SM 32:1

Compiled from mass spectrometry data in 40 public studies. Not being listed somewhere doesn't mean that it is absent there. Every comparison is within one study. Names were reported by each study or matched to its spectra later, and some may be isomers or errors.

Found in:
blood plasma (Homo sapiens): 10 studies
blood serum (Homo sapiens): 4 studies
blood plasma (Mus musculus): 4 studies
sciatic nerve (Mus musculus): 3 studies
Huh-7 Lok cells (Homo sapiens): 2 studies
kidney (Mus musculus): 2 studies
retina (Mus musculus): 2 studies
liver (Mus musculus): 2 studies
eggs (Aedes albopictus): 1 study
blood plasma (Canis lupus familiaris): 1 study
Huh7 cells (Homo sapiens): 1 study
subcutaneous adipose tissue (Homo sapiens): 1 study
GSC 8-11 cells (Homo sapiens): 1 study
pancreatic cyst fluid (Homo sapiens): 1 study
skeletal muscle (Homo sapiens): 1 study
muscle (Homo sapiens): 1 study
prostate (Homo sapiens): 1 study
umbilical cord blood plasma (Homo sapiens): 1 study
cord blood plasma (Homo sapiens): 1 study
adipose stem cells (Homo sapiens): 1 study
Hep3B cells (Homo sapiens): 1 study
A549 cells (Homo sapiens): 1 study
embryonic fibroblasts (Mus musculus): 1 study
embryonic stem cells (Mus musculus): 1 study
induced pluripotent stem cells (Mus musculus): 1 study
dorsal root ganglion (Mus musculus): 1 study
macrophages (Mus musculus): 1 study
skeletal muscle (Mus musculus): 1 study
lung airways (Mus musculus): 1 study
paw skin (Mus musculus): 1 study
choroid/RPE (Mus musculus): 1 study
blood plasma (Rattus norvegicus): 1 study
supraspinatus muscle (Rattus norvegicus): 1 study
distal colon (Rattus norvegicus): 1 study
colon (Rattus norvegicus): 1 study
intestinal neoplasm (Rattus norvegicus): 1 study

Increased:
high-fat diet vs control diet, at 16 weeks [blood plasma of male C57BL/6 mice]: 1.7-fold (n=10)
high-fat diet vs control diet, at 24 weeks [blood plasma of male C57BL/6 mice]: 1.6-fold (n=8)

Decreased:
diet reversal to 10% fat vs continued high-fat diet, at 24 weeks [blood plasma of male C57BL/6 mice]: 1.6-fold (n=8)

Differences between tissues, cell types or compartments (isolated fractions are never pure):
cord blood vs first trimester maternal plasma [Homo sapiens]: 1.6-fold lower (n=44)